# 3-Indoleacrylic acid

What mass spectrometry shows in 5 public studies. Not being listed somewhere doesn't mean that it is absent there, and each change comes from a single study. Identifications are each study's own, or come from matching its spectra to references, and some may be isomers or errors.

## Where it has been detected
  mother bulb (Corydalis yanhusuo); 1 study
  son bulb (Corydalis yanhusuo); 1 study
  xenograft tumor (Homo sapiens with Mus musculus); 1 study
  feces (Homo sapiens); 1 study
  blood serum (Mus musculus); 1 study
  liver (Mus musculus); 1 study

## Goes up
  maturity period vs expansion period [mother bulbs of field-grown Corydalis yanhusuo]: 4-fold (n=3)
  maturity period vs expansion period [son bulbs of field-grown Corydalis yanhusuo]: 2.6-fold (n=3)

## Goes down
  semi-purified diet (AIN-93G) vs standard chow [portal vein serum of conventional C57BL/6J mice]: 2.9-fold (n=6)